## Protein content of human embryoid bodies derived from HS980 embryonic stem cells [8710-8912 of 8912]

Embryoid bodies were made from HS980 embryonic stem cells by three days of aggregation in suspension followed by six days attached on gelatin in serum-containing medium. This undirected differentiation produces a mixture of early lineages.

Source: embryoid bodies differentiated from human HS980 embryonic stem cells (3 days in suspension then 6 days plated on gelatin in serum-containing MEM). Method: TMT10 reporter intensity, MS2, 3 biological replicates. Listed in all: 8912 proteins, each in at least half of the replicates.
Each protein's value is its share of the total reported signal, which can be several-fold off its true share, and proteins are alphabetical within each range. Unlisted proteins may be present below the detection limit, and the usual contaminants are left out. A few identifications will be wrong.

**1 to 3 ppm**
  BEX4 – Protein BEX4
  BMAL1 – Basic helix-loop-helix ARNT-like protein 1
  BNIP3L – BCL2/adenovirus E1B 19 kDa protein-interacting protein 3-like
  BORCS7 – BLOC-1-related complex subunit 7
  CBX4 – E3 SUMO-protein ligase CBX4
  CCDC180 – Coiled-coil domain-containing protein 180
  CDC14A – Dual specificity protein phosphatase CDC14A
  CDC25B – M-phase inducer phosphatase 2
  CHST4 – Carbohydrate sulfotransferase 4
  DCHS1 – Protocadherin-16
  DHRS13 – Dehydrogenase/reductase SDR family member 13
  FBXO10 – F-box only protein 10
  FGD5 – FYVE, RhoGEF and PH domain-containing protein 5
  FOXD3 – Forkhead box protein D3
  GRAMD1B – Protein Aster-B
  HSCB – Iron-sulfur cluster co-chaperone protein HscB
  JRKL – Jerky protein homolog-like
  KCT2 – Keratinocyte-associated transmembrane protein 2
  MACROD1 – ADP-ribose glycohydrolase MACROD1
  MAL2 – Protein MAL2
  MAP3K1 – Mitogen-activated protein kinase kinase kinase 1
  MAPK6 – Mitogen-activated protein kinase 6
  NAT9 – Alpha/beta-tubulin-N-acetyltransferase 9
  NCAM2 – Neural cell adhesion molecule 2
  NUAK2 – NUAK family SNF1-like kinase 2
  PHETA1 – Sesquipedalian-1
  PHYKPL – 5-phosphohydroxy-L-lysine phospho-lyase
  RNF115 – E3 ubiquitin-protein ligase RNF115
  SEC22A – Vesicle-trafficking protein SEC22a
  SOCS2 – Suppressor of cytokine signaling 2
  SPOCK1 – Testican-1
  STYX – Serine/threonine/tyrosine-interacting protein
  SYTL2 – Synaptotagmin-like protein 2
  TAF13 – Transcription initiation factor TFIID subunit 13
  TEK – Angiopoietin-1 receptor
  TGDS – dTDP-D-glucose 4,6-dehydratase
  TIMM17A – Mitochondrial import inner membrane translocase subunit Tim17-A
  TMEM134 – Transmembrane protein 134
  TOMM40L – Mitochondrial import receptor subunit TOM40B
  TP53 – Cellular tumor antigen p53
  TTC8 – Tetratricopeptide repeat protein 8
  ZDBF2 – DBF4-type zinc finger-containing protein 2

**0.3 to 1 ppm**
  ABCD4 – Lysosomal cobalamin transporter ABCD4
  ABTB2 – Ankyrin repeat and BTB/POZ domain-containing protein 2
  ADCK1 – AarF domain-containing protein kinase 1
  ADCK5 – Uncharacterized aarF domain-containing protein kinase 5
  ADSS1 – Adenylosuccinate synthetase isozyme 1
  ALPK3 – Alpha-protein kinase 3
  ANKS3 – Ankyrin repeat and SAM domain-containing protein 3
  AOX1 – Aldehyde oxidase
  APBA1 – Amyloid-beta A4 precursor protein-binding family A member 1
  AR – Androgen receptor
  ARHGAP19 – Rho GTPase-activating protein 19
  ARHGAP45 – Rho GTPase-activating protein 45
  ARL4C – ADP-ribosylation factor-like protein 4C
  ATF6B – Cyclic AMP-dependent transcription factor ATF-6 beta
  ATP6V1B1 – V-type proton ATPase subunit B, kidney isoform
  ATXN7 – Ataxin-7
  BAK1 – Bcl-2 homologous antagonist/killer
  C2CD2L – Phospholipid transfer protein C2CD2L
  CA13 – Carbonic anhydrase 13
  CACNB1 – Voltage-dependent L-type calcium channel subunit beta-1
  CAMK4 – Calcium/calmodulin-dependent protein kinase type IV
  CASP1/CARD16 – Caspase-1
  CCDC85B – Coiled-coil domain-containing protein 85B
  CCHCR1 – Coiled-coil alpha-helical rod protein 1
  CDC25A – M-phase inducer phosphatase 1
  CENPN – Centromere protein N
  CFAP97 – Cilia- and flagella-associated protein 97
  CHRNA5 – Neuronal acetylcholine receptor subunit alpha-5
  CLCN6 – H(+)/Cl(-) exchange transporter 6
  CLTCL1 – Clathrin heavy chain 2
  CRISPLD2 – Cysteine-rich secretory protein LCCL domain-containing 2
  CSNK1G2 – Casein kinase I isoform gamma-2
  CTC1 – CST complex subunit CTC1
  CTNND2 – Catenin delta-2
  CUL9 – Cullin-9
  CYGB – Cytoglobin
  DEPDC1 – DEP domain-containing protein 1A
  DFFB – DNA fragmentation factor subunit beta
  DLG4 – Disks large homolog 4
  DUSP16 – Dual specificity protein phosphatase 16
  ENTPD5 – Nucleoside diphosphate phosphatase ENTPD5
  EPC2 – Enhancer of polycomb homolog 2
  ERN1 – Serine/threonine-protein kinase/endoribonuclease IRE1
  ETV3 – ETS translocation variant 3
  FAM174A – Membrane protein FAM174A
  FAM20C/FAM20A – Extracellular serine/threonine protein kinase FAM20C
  FBRSL1 – Fibrosin-1-like protein
  FBXO45 – F-box/SPRY domain-containing protein 1
  FILIP1 – Filamin-A-interacting protein 1
  FOSB – Protein FosB
  FRZB – Secreted frizzled-related protein 3
  FZD3 – Frizzled-3
  GANC – Neutral alpha-glucosidase C
  GLCE – D-glucuronyl C5-epimerase
  GLI2 – Zinc finger protein GLI2
  GREB1 – Protein GREB1
  GRK3 – G protein-coupled receptor kinase 3
  GTF2A1 – Transcription initiation factor IIA subunit 1
  HACD1 – Very-long-chain (3R)-3-hydroxyacyl-CoA dehydratase 1
  HECA – Headcase protein homolog
  HELQ – Helicase POLQ-like
  HIF1A – Hypoxia-inducible factor 1-alpha
  ICAM1 – Intercellular adhesion molecule 1
  IFT43 – Intraflagellar transport protein 43 homolog
  IL1RAP – Interleukin-1 receptor accessory protein
  INO80D – INO80 complex subunit D
  IRS4 – Insulin receptor substrate 4
  KDM7A – Lysine-specific demethylase 7A
  KIF26B – Kinesin-like protein KIF26B
  KLHL26 – Kelch-like protein 26
  KMT5B – Histone-lysine N-methyltransferase KMT5B
  KNDC1 – Kinase non-catalytic C-lobe domain-containing protein 1
  LIPE – Hormone-sensitive lipase
  M0R2C6 – serine--tRNA ligase
  MAGI2 – Membrane-associated guanylate kinase, WW and PDZ domain-containing protein 2
  MAP3K11 – Mitogen-activated protein kinase kinase kinase 11
  MMP1 – Interstitial collagenase
  MOCOS – Molybdenum cofactor sulfurase
  MRPL55 – Large ribosomal subunit protein mL55
  NOL4L – Nucleolar protein 4-like
  NRSN2 – Neurensin-2
  NXPE3 – NXPE family member 3
  OAF – Out at first protein homolog
  OSMR – Oncostatin-M-specific receptor subunit beta
  PACC1 – Proton-activated chloride channel
  PBLD – Phenazine biosynthesis-like domain-containing protein
  PCDHGB7/PCDHGB2 – Protocadherin gamma-B7
  PDGFRA – Platelet-derived growth factor receptor alpha
  PIAS3 – E3 SUMO-protein ligase PIAS3
  PLEKHA4 – Pleckstrin homology domain-containing family A member 4
  PLEKHG4 – Puratrophin-1
  PPP1R1A – Protein phosphatase 1 regulatory subunit 1A
  PREX1 – Phosphatidylinositol 3,4,5-trisphosphate-dependent Rac exchanger 1 protein
  PRRX1 – Paired mesoderm homeobox protein 1
  PSMB9 – Proteasome subunit beta type-9
  RCAN3 – Calcipressin-3
  RGMB – Repulsive guidance molecule B
  S100A3 – Protein S100-A3
  SBNO2 – Protein strawberry notch homolog 2
  SDK2 – Protein sidekick-2
  SEC14L2 – SEC14-like protein 2
  SETD5 – Histone-lysine N-methyltransferase SETD5
  SGO1 – Shugoshin 1
  SHROOM4 – Protein Shroom4
  SIX5 – Homeobox protein SIX5
  SLC35B3 – Adenosine 3'-phospho 5'-phosphosulfate transporter 2
  SLC39A13 – Zinc transporter ZIP13
  SLC8A2 – Sodium/calcium exchanger 2
  SNCAIP – Synphilin-1
  SRGAP3 – SLIT-ROBO Rho GTPase-activating protein 3
  SSC5D – Soluble scavenger receptor cysteine-rich domain-containing protein SSC5D
  SSX2IP – Afadin- and alpha-actinin-binding protein
  STK32C – Serine/threonine-protein kinase 32C
  SWI5 – DNA repair protein SWI5 homolog
  SYN2 – Synapsin-2
  TECPR1 – Tectonin beta-propeller repeat-containing protein 1
  TK2 – Thymidine kinase 2, mitochondrial
  TMCO6 – Transmembrane and coiled-coil domain-containing protein 6
  TMEM120B – Transmembrane protein 120B
  TMEM132B – Transmembrane protein 132B
  TMEM184B – Transmembrane protein 184B
  TNKS2 – Poly [ADP-ribose] polymerase tankyrase-2
  TTC9 – Tetratricopeptide repeat protein 9A
  USP37 – Ubiquitin carboxyl-terminal hydrolase 37
  VAV1 – Proto-oncogene vav
  ZBED6 – Zinc finger BED domain-containing protein 6
  ZBTB8OS – Protein archease
  ZHX1 – Zinc fingers and homeoboxes protein 1
  ZMIZ2 – Zinc finger MIZ domain-containing protein 2
  ZMYND19 – Zinc finger MYND domain-containing protein 19
  ZNF302 – Zinc finger protein 302
  ZNF33A – Zinc finger protein 33A
  ZNF496 – Zinc finger protein 496
  ZNF692 – Zinc finger protein 692
  ZSCAN26 – Zinc finger and SCAN domain-containing protein 26

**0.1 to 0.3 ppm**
  ADGRV1 – Adhesion G-protein coupled receptor V1
  CHRM2 – Muscarinic acetylcholine receptor M2
  CRLS1 – Cardiolipin synthase (CMP-forming)
  DDX11L8 – Putative ATP-dependent DNA helicase DDX11-like protein 8
  DUSP9 – Dual specificity protein phosphatase 9
  E4F1 – Transcription factor E4F1
  ELK1 – ETS domain-containing protein Elk-1
  FBH1 – F-box DNA helicase 1
  FKBP11 – Peptidyl-prolyl cis-trans isomerase FKBP11
  LPAR1 – Lysophosphatidic acid receptor 1
  LTBP4 – Latent-transforming growth factor beta-binding protein 4
  MANEAL – Glycoprotein endo-alpha-1,2-mannosidase-like protein
  MDM4 – Protein Mdm4
  MINDY1 – Ubiquitin carboxyl-terminal hydrolase MINDY-1
  MLLT3 – Protein AF-9
  MPLKIP – M-phase-specific PLK1-interacting protein
  MYH7/MYH3 – Myosin-7
  PELI1 – E3 ubiquitin-protein ligase pellino homolog 1
  PER1 – Period circadian protein homolog 1
  RTL10 – Protein Bop
  SCAND1 – SCAN domain-containing protein 1
  SHF – Src homology 2 domain containing F
  SLC36A1 – Proton-coupled amino acid transporter 1
  TOB2 – Protein Tob2
  WWOX – WW domain-containing oxidoreductase
  YIPF4 – Protein YIPF4